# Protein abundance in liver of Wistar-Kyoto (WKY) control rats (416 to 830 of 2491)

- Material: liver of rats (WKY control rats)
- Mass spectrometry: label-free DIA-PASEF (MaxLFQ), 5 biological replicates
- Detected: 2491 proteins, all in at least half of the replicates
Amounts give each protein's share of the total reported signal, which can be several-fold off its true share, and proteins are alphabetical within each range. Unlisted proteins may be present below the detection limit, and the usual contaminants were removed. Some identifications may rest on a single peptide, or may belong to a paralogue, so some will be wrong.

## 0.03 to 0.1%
Gene	Name
Aadat	Kynurenine/alpha-aminoadipate aminotransferase, mitochondrial
Aars1	Alanine--tRNA ligase, cytoplasmic
Aass	Alpha-aminoadipic semialdehyde synthase, mitochondrial
Abcc2	ATP-binding cassette sub-family C member 2
Acad11	Acyl-CoA dehydrogenase family member 11
Acadvl	Very long-chain specific acyl-CoA dehydrogenase, mitochondrial
Acat2	Acetyl-CoA acetyltransferase, cytosolic
Acot2	Acyl-coenzyme A thioesterase 2, mitochondrial
Actg2	Actin, gamma-enteric smooth muscle
Actn1	Alpha-actinin-1
Acy1a	Aminoacylase-1A
Adh5	Alcohol dehydrogenase class-3
Adhfe1	Hydroxyacid-oxoacid transhydrogenase, mitochondrial
Adk	Adenosine kinase
Ahsg	Alpha-2-HS-glycoprotein
Aifm1	Apoptosis-inducing factor 1, mitochondrial
Ak3	GTP:AMP phosphotransferase AK3, mitochondrial
Anxa3	Annexin A3
Arcn1	Coatomer subunit delta
Arhgdia	Rho GDP-dissociation inhibitor 1
Asgr1	Asialoglycoprotein receptor 1
Asgr2	Asialoglycoprotein receptor 2
Atad1	Outer mitochondrial transmembrane helix translocase
Atic	Bifunctional purine biosynthesis protein ATIC
Atp5mpl	ATP synthase subunit ATP5MPL, mitochondrial
Bckdha	2-oxoisovalerate dehydrogenase subunit alpha, mitochondrial
Bhmt2	S-methylmethionine--homocysteine S-methyltransferase BHMT2
C3	Complement C3
Ca1	Carbonic anhydrase 1
Cacybp	Calcyclin-binding protein
Calu	Calumenin
Cap1	Adenylyl cyclase-associated protein 1
Capza1	F-actin-capping protein subunit alpha-1
Cast	Calpastatin
Cbs	Cystathionine beta-synthase
Ccdc47	PAT complex subunit CCDC47
Cct2	T-complex protein 1 subunit beta
Cct3	T-complex protein 1 subunit gamma
Cdc42	Cell division control protein 42 homolog
Cdh17	Cadherin-17
Cdx1	Homeobox protein CDX-1
Ces1c	Carboxylesterase 1C
Cfl1	Cofilin-1
Clta	Clathrin light chain A
Cndp2	Cytosolic non-specific dipeptidase
Copb1	Coatomer subunit beta
Coq8a	Atypical kinase COQ8A, mitochondrial
Cox6c2	Cytochrome c oxidase subunit 6C-2
Cp	Ceruloplasmin
Cpped1	Serine/threonine-protein phosphatase CPPED1
Cpq	Carboxypeptidase Q
Crp	C-reactive protein
Cryl1	Lambda-crystallin homolog
Ctsb	Cathepsin B
Cuta	Protein CutA
Cyp1a2	Cytochrome P450 1A2
Cyp2b3	Cytochrome P450 2B3
Cyp2d3	Cytochrome P450 2D3
Cyp2d4	Cytochrome P450 2D4
Cyp3a18	Cytochrome P450 3A18
Cyp4a2	Cytochrome P450 4A2
Cyp4f1	Cytochrome P450 4F1
Ddb1	DNA damage-binding protein 1
Dhfr	Dihydrofolate reductase
Dpp4	Dipeptidyl peptidase 4
Dpyd	Dihydropyrimidine dehydrogenase [NADP(+)]
Dstn	Destrin
Ech1	Delta(3,5)-Delta(2,4)-dienoyl-CoA isomerase, mitochondrial
Eef1d	Elongation factor 1-delta
Eef1g	Elongation factor 1-gamma
Eif5	Eukaryotic translation initiation factor 5
Faah	Fatty-acid amide hydrolase 1
Fdx1	Adrenodoxin, mitochondrial
Fgb	Fibrinogen beta chain
Fis1	Mitochondrial fission 1 protein
Fmo3	Flavin-containing monooxygenase 3
Fxyd1	Phospholemman
G6pdx	Glucose-6-phosphate 1-dehydrogenase
Galm	Galactose mutarotase
Gc	Vitamin D-binding protein
Gda	Guanine deaminase
Gfap	Glial fibrillary acidic protein
Gls2	Glutaminase liver isoform, mitochondrial
GLTP	Glycolipid transfer protein
Gnb1	Guanine nucleotide-binding protein G(I)/G(S)/G(T) subunit beta-1
Grpel1	GrpE protein homolog 1, mitochondrial
Gsr	Glutathione reductase
Gss	Glutathione synthetase
Gsta5	Glutathione S-transferase alpha-5
Gstm7	Glutathione S-transferase Mu 7
Gusb	Beta-glucuronidase
Hao2	2-Hydroxyacid oxidase 2
Hmgn2	Non-histone chromosomal protein HMG-17
Hnrnpa2b1	Heterogeneous nuclear ribonucleoproteins A2/B1
Hnrnpd	Heterogeneous nuclear ribonucleoprotein D0
Hnrnpk	Heterogeneous nuclear ribonucleoprotein K
Hnrnpu	Heterogeneous nuclear ribonucleoprotein U
Hp	Haptoglobin
Hprt1	Hypoxanthine-guanine phosphoribosyltransferase
Hpx	Hemopexin
Hrg	Histidine-rich glycoprotein
Hsd17b12	Very-long-chain 3-oxoacyl-CoA reductase
Igh-1a	Ig gamma-2B chain C region
Iyd	Iodotyrosine deiodinase 1
Khsrp	Far upstream element-binding protein 2
Lasp1	LIM and SH3 domain protein 1
Lrpap1	Alpha-2-macroglobulin receptor-associated protein
Manf	Mesencephalic astrocyte-derived neurotrophic factor
Map4	Microtubule-associated protein 4
Matr3	Matrin-3
Mccc1	Methylcrotonoyl-CoA carboxylase subunit alpha, mitochondrial
Mogs	Mannosyl-oligosaccharide glucosidase
Mpc2	Mitochondrial pyruvate carrier 2
Ndufs4	NADH dehydrogenase [ubiquinone] iron-sulfur protein 4, mitochondrial
Nherf1	Na(+)/H(+) exchange regulatory cofactor NHE-RF1
Nolc1	Nucleolar and coiled-body phosphoprotein 1
Npm1	Nucleophosmin
Nucb1	Nucleobindin-1
Oplah	5-oxoprolinase
Pafah1b2	Platelet-activating factor acetylhydrolase IB subunit alpha2
Pccb	Propionyl-CoA carboxylase beta chain, mitochondrial
Pdap1	28 kDa heat- and acid-stable phosphoprotein
Pdhb	Pyruvate dehydrogenase E1 component subunit beta, mitochondrial
Pgd	6-phosphogluconate dehydrogenase, decarboxylating
Pgrmc2	Membrane-associated progesterone receptor component 2
Phb2	Prohibitin-2
Por	NADPH--cytochrome P450 reductase
Prdx4	Peroxiredoxin-4
Prkaa2	5'-AMP-activated protein kinase catalytic subunit alpha-2
Psma1	Proteasome subunit alpha type-1
Psma2	Proteasome subunit alpha type-2
Ptbp1	Polypyrimidine tract-binding protein 1
Pter	N-acetyltaurine hydrolase
Ptges3	Prostaglandin E synthase 3
Ptgr1	Prostaglandin reductase 1
Rab1b	Ras-related protein Rab-1B
Rack1	Small ribosomal subunit protein RACK1
Rap1b	Ras-related protein Rap-1b
Rlc-a	Myosin regulatory light chain RLC-A
Rnh1	Ribonuclease inhibitor
Rpl10a	Large ribosomal subunit protein uL1
Rpl12	Large ribosomal subunit protein uL11
Rpl15	Large ribosomal subunit protein eL15
Rpl18	Large ribosomal subunit protein eL18
Rpl18a	Large ribosomal subunit protein eL20
Rpl19	Large ribosomal subunit protein eL19
Rpl24	Large ribosomal subunit protein eL24
Rpl26	Large ribosomal subunit protein uL24
Rpl27	Large ribosomal subunit protein eL27
Rpl27a	Large ribosomal subunit protein uL15
Rpl32	Large ribosomal subunit protein eL32
Rpl5	Large ribosomal subunit protein uL18
Rpl6	Large ribosomal subunit protein eL6
Rpl8	Large ribosomal subunit protein uL2
Rplp0	Large ribosomal subunit protein uL10
Rps17	Small ribosomal subunit protein eS17
Rps27	Small ribosomal subunit protein eS27
Rps4x	Small ribosomal subunit protein eS4
Rpsa	Small ribosomal subunit protein uS2
Sds	L-serine dehydratase/L-threonine deaminase
Serbp1	SERPINE1 mRNA-binding protein 1
Serpina1	Alpha-1-antiproteinase
Sfxn1	Sideroflexin-1
Slc25a1	Tricarboxylate transport protein, mitochondrial
Slc25a20	Mitochondrial carnitine/acylcarnitine carrier protein
Slc4a1	Band 3 anion transport protein
Slco1a4	Solute carrier organic anion transporter family member 1A4
Smim12	Small integral membrane protein 12
Sptan1	Spectrin alpha chain, non-erythrocytic 1
Ssr1	Translocon-associated protein subunit alpha
St13	Hsc70-interacting protein
Stoml2	Stomatin-like protein 2, mitochondrial
Sult2a1	Sulfotransferase 2A1
Syt15	Synaptotagmin-15
Tagln2	Transgelin-2
Tars1	Threonine--tRNA ligase 1, cytoplasmic
Timm8a	Mitochondrial import inner membrane translocase subunit Tim8 A
Tmed10	Transmembrane emp24 domain-containing protein 10
Tmed9	Transmembrane emp24 domain-containing protein 9
Tomm20	Mitochondrial import receptor subunit TOM20 homolog
Tpm1	Tropomyosin alpha-1 chain
Tpm4	Tropomyosin alpha-4 chain
Tpt1	Translationally-controlled tumor protein
Ttc36	Tetratricopeptide repeat protein 36
Tubb5	Tubulin beta-5 chain
Uba1	Ubiquitin-like modifier-activating enzyme 1
Ufm1	Ubiquitin-fold modifier 1
Ugt1a5	UDP-glucuronosyltransferase 1A5
Uqcrfs1	Cytochrome b-c1 complex subunit Rieske, mitochondrial
Vat1	Synaptic vesicle membrane protein VAT-1 homolog
Vdac2	Non-selective voltage-gated ion channel VDAC2
Vdac3	Non-selective voltage-gated ion channel VDAC3
Vim	Vimentin
Vps29	Vacuolar protein sorting-associated protein 29
Xylb	Xylulose kinase
Ywhab	14-3-3 protein beta/alpha
Ywhag	14-3-3 protein gamma

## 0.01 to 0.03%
Gene name	Description
Abcd3	ATP-binding cassette sub-family D member 3
Acad9	Complex I assembly factor ACAD9, mitochondrial
Acadsb	Short/branched chain specific acyl-CoA dehydrogenase, mitochondrial
Acan	Aggrecan core protein
Acnat2	Acyl-coenzyme A amino acid N-acyltransferase 2
Acsl5	Long-chain-fatty-acid--CoA ligase 5
Acta1	Actin, alpha skeletal muscle
Actr3	Actin-related protein 3
Afm	Afamin
Aga	N(4)-(Beta-N-acetylglucosaminyl)-L-asparaginase
Agxt	Alanine--glyoxylate aminotransferase
Aldh5a1	Succinate-semialdehyde dehydrogenase, mitochondrial
Aldoa	Fructose-bisphosphate aldolase A
Ambp	Protein AMBP
Anxa5	Annexin A5
Ap1b1	AP-1 complex subunit beta-1
Apcs	Serum amyloid P-component
Apob	Apolipoprotein B-100
Arfgap2	ADP-ribosylation factor GTPase-activating protein 2
Arl3	ADP-ribosylation factor-like protein 3
As3mt	Arsenite methyltransferase
Atl3	Atlastin-3
Atp1a1	Sodium/potassium-transporting ATPase subunit alpha-1
Atp2a2	Sarcoplasmic/endoplasmic reticulum calcium ATPase 2
Atp5mk	ATP synthase F(0) complex subunit k, mitochondrial
Auh	Methylglutaconyl-CoA hydratase, mitochondrial
B2m	Beta-2-microglobulin
Bbox1	Gamma-butyrobetaine dioxygenase
Bckdhb	2-oxoisovalerate dehydrogenase subunit beta, mitochondrial
Blmh	Bleomycin hydrolase
C9	Complement component C9
Cand1	Cullin-associated NEDD8-dissociated protein 1
Capzb	F-actin-capping protein subunit beta
Cct5	T-complex protein 1 subunit epsilon
Cd2ap	CD2-associated protein
Ceacam1	Cell adhesion molecule CEACAM1
Cept1	Choline/ethanolaminephosphotransferase 1
Cltb	Clathrin light chain B
Cmbl	Carboxymethylenebutenolidase homolog
Cnbp	CCHC-type zinc finger nucleic acid binding protein
Coq9	Ubiquinone biosynthesis protein COQ9, mitochondrial
Cox6a1	Cytochrome c oxidase subunit 6A1, mitochondrial
Cox7b	Cytochrome c oxidase subunit 7B, mitochondrial
Cpt1a	Carnitine O-palmitoyltransferase 1, liver isoform
Cryz	Quinone oxidoreductase
Csk	Tyrosine-protein kinase CSK
Ctsd	Cathepsin D
Cttn	Src substrate cortactin
Cyp2c13	Cytochrome P450 2C13, male-specific
Cyp3a2	Cytochrome P450 3A2
Cyp4f4	Cytochrome P450 4F4
Dao	D-amino-acid oxidase
Dap	Death-associated protein 1
Dars1	Aspartate--tRNA ligase, cytoplasmic
Ddc	Aromatic-L-amino-acid decarboxylase
Ddx1	ATP-dependent RNA helicase DDX1
Dlat	Dihydrolipoyllysine-residue acetyltransferase component of pyruvate dehydrogenase complex, mitochondrial
Dnaja1	DnaJ homolog subfamily A member 1
Dnajc3	DnaJ homolog subfamily C member 3
Dync1h1	Cytoplasmic dynein 1 heavy chain 1
Dync1li1	Cytoplasmic dynein 1 light intermediate chain 1
Ebp	3-beta-hydroxysteroid-Delta(8),Delta(7)-isomerase
Ehd3	EH domain-containing protein 3
Eif2s3	Eukaryotic translation initiation factor 2 subunit 3, X-linked
Eif3a	Eukaryotic translation initiation factor 3 subunit A
Erap1	Endoplasmic reticulum aminopeptidase 1
Fads2	Acyl-CoA 6-desaturase
Fahd2a	Oxaloacetate tautomerase Fahd2a, mitochondrial
Fkbp1a	Peptidyl-prolyl cis-trans isomerase FKBP1A
Flnc	Filamin-C
Gars1	Glycine--tRNA ligase
Gclc	Glutamate--cysteine ligase catalytic subunit
Gfer	FAD-linked sulfhydryl oxidase ALR
Gnai3	Guanine nucleotide-binding protein G(i) subunit alpha-3
Gne	Bifunctional UDP-N-acetylglucosamine 2-epimerase/N-acetylmannosamine kinase
Gorasp2	Golgi reassembly-stacking protein 2
Grb14	Growth factor receptor-bound protein 14
Gsta4	Glutathione S-transferase alpha-4
Gstt1	Glutathione S-transferase theta-1
Gys2	Glycogen [starch] synthase, liver
Hagh	Hydroxyacylglutathione hydrolase, mitochondrial
Hdgf	Hepatoma-derived growth factor
Hnrnpa3	Heterogeneous nuclear ribonucleoprotein A3
Hnrnpf	Heterogeneous nuclear ribonucleoprotein F
Hnrnpl	Heterogeneous nuclear ribonucleoprotein L
Hnrnpm	Heterogeneous nuclear ribonucleoprotein M
Hopx	Homeodomain-only protein
Hsd17b11	Estradiol 17-beta-dehydrogenase 11
Hsd17b8	(3R)-3-hydroxyacyl-CoA dehydrogenase
Hspa4	Heat shock 70 kDa protein 4
Hsph1	Heat shock protein 105 kDa
Ide	Insulin-degrading enzyme
Immt	MICOS complex subunit Mic60
Kpnb1	Importin subunit beta-1
Lactb2	Endoribonuclease LACTB2
Lamp1	Lysosome-associated membrane glycoprotein 1
Lamp2	Lysosome-associated membrane glycoprotein 2
Letm1	Mitochondrial proton/calcium exchanger protein
Lhpp	Phospholysine phosphohistidine inorganic pyrophosphate phosphatase
Lman1	Protein ERGIC-53
Lonp1	Lon protease homolog, mitochondrial
Lypla1	Acyl-protein thioesterase 1
Macrod1	ADP-ribose glycohydrolase MACROD1
Macroh2a1	Core histone macro-H2A.1
Mccc2	Methylcrotonoyl-CoA carboxylase beta chain, mitochondrial
Mlec	Malectin
Mpc1	Mitochondrial pyruvate carrier 1
Msra	Mitochondrial peptide methionine sulfoxide reductase
Mtpn	Myotrophin
Mug1	Murinoglobulin-1
Mx2	Interferon-induced GTP-binding protein Mx2
Myh10	Myosin-10
Nampt	Nicotinamide phosphoribosyltransferase
Nap1l1	Nucleosome assembly protein 1-like 1
Naxe	NAD(P)H-hydrate epimerase
Ndufa9	NADH dehydrogenase [ubiquinone] 1 alpha subcomplex subunit 9, mitochondrial
Ndufs2	NADH dehydrogenase [ubiquinone] iron-sulfur protein 2, mitochondrial
Ndufs6	NADH dehydrogenase [ubiquinone] iron-sulfur protein 6, mitochondrial
Ndufv3	NADH dehydrogenase [ubiquinone] flavoprotein 3, mitochondrial
Nln	Neurolysin, mitochondrial
Nsfl1c	NSFL1 cofactor p47
Oat	Ornithine aminotransferase, mitochondrial
Opa1	Dynamin-like GTPase OPA1, mitochondrial
Orm1	Alpha-1-acid glycoprotein
Ostc	Oligosaccharyltransferase complex subunit OSTC
Otub1	Ubiquitin thioesterase OTUB1
P16391	RT1 class I histocompatibility antigen, AA alpha chain
Pbld	Phenazine biosynthesis-like domain-containing protein
Pcca	Propionyl-CoA carboxylase alpha chain, mitochondrial
Pdha1	Pyruvate dehydrogenase E1 component subunit alpha, somatic form, mitochondrial
Pdia5	Protein disulfide-isomerase A5
Pdxk	Pyridoxal kinase
Pex14	Peroxisomal membrane protein PEX14
Pex19	Peroxisomal biogenesis factor 19
Pfkfb1	6-phosphofructo-2-kinase/fructose-2,6-bisphosphatase 1
Pgls	6-phosphogluconolactonase
Phyhd1	Phytanoyl-CoA dioxygenase domain-containing protein 1
Pmpca	Mitochondrial-processing peptidase subunit alpha
Pnpo	Pyridoxine-5'-phosphate oxidase
Pon2	Serum paraoxonase/arylesterase 2
Ppp2r1b	Serine/threonine-protein phosphatase 2A 65 kDa regulatory subunit A beta isoform
Psap	Prosaposin
Psma3	Proteasome subunit alpha type-3
Psmb1	Proteasome subunit beta type-1
Psmb10	Proteasome subunit beta type-10
Psmb2	Proteasome subunit beta type-2
Psmb8	Proteasome subunit beta type-8
Psmc1	26S proteasome regulatory subunit 4
Psmc2	26S proteasome regulatory subunit 7
Psmc3	26S proteasome regulatory subunit 6A
Psmc4	26S proteasome regulatory subunit 6B
Psmc5	26S proteasome regulatory subunit 8
Psmd9	26S proteasome non-ATPase regulatory subunit 9
Psme2	Proteasome activator complex subunit 2
Ptma	Prothymosin alpha
Pyurf	Protein preY, mitochondrial
Rab7a	Ras-related protein Rab-7a
Rad23b	UV excision repair protein RAD23 homolog B
Ralgapa2	Ral GTPase-activating protein subunit alpha-2
Rdh16	Retinol dehydrogenase 16
Rer1	Protein RER1
Rhoa	Transforming protein RhoA
Rpl11	Large ribosomal subunit protein uL5
Rpl13a	Large ribosomal subunit protein uL13
Rpl22	Large ribosomal subunit protein eL22
Rpl3	Large ribosomal subunit protein uL3
Rpl34	Large ribosomal subunit protein eL34
Rpl35a	Large ribosomal subunit protein eL33
Rpl36	Large ribosomal subunit protein eL36
Rpl36a	Large ribosomal subunit protein eL42
Rpl38	Large ribosomal subunit protein eL38
Rpl9	Large ribosomal subunit protein uL6
Rps11	Small ribosomal subunit protein uS17
Rps15a	Small ribosomal subunit protein uS8
Rps21	Small ribosomal subunit protein eS21
Rps24	Small ribosomal subunit protein eS24
Rps27l	Small ribosomal subunit protein eS27-like
Rps29	Small ribosomal subunit protein uS14
Sacm1l	Phosphatidylinositol-3-phosphatase SAC1
Sccpdh	Saccharopine dehydrogenase-like oxidoreductase
Scly	Selenocysteine lyase
Sec22b	Vesicle-trafficking protein SEC22b
Slc25a15	Mitochondrial ornithine transporter 1
Slc25a3	Solute carrier family 25 member 3
Slc2a2	Solute carrier family 2, facilitated glucose transporter member 2
Slc44a1	Choline transporter-like protein 1
Snap23	Synaptosomal-associated protein 23
Sorbs2	Sorbin and SH3 domain-containing protein 2
Spr	Sepiapterin reductase
Srsf6	Serine/arginine-rich splicing factor 6
Stbd1	Starch-binding domain-containing protein 1
Steap4	Metalloreductase STEAP4
Tbca	Tubulin-specific chaperone A
Tcp1	T-complex protein 1 subunit alpha
Tgm2	Protein-glutamine gamma-glutamyltransferase 2
Timm10	Mitochondrial import inner membrane translocase subunit Tim10
Tmbim6	Bax inhibitor 1
Tmpo	Lamina-associated polypeptide 2, isoform beta
Tpd52l2	Tumor protein D54
Tpp2	Tripeptidyl-peptidase 2
Ttpa	Alpha-tocopherol transfer protein
Txn2	Thioredoxin, mitochondrial
Txnl1	Thioredoxin-like protein 1
Txnrd1	Thioredoxin reductase 1, cytoplasmic
Ube2n	Ubiquitin-conjugating enzyme E2 N
Ubr4	E3 ubiquitin-protein ligase UBR4
Ufd1	Ubiquitin recognition factor in ER-associated degradation protein 1
Ufsp2	Ufm1-specific protease 2
Ugdh	UDP-glucose 6-dehydrogenase
Uggt1	UDP-glucose:glycoprotein glucosyltransferase 1
Ugt1a6	UDP-glucuronosyltransferase 1A6
Uqcrc1	Cytochrome b-c1 complex subunit 1, mitochondrial
Uqcrc2	Cytochrome b-c1 complex subunit 2, mitochondrial
Uso1	General vesicular transport factor p115
Vcl	Vinculin
Vwa5a	von Willebrand factor A domain-containing protein 5A
Wdr1	WD repeat-containing protein 1
Yars1	Tyrosine--tRNA ligase, cytoplasmic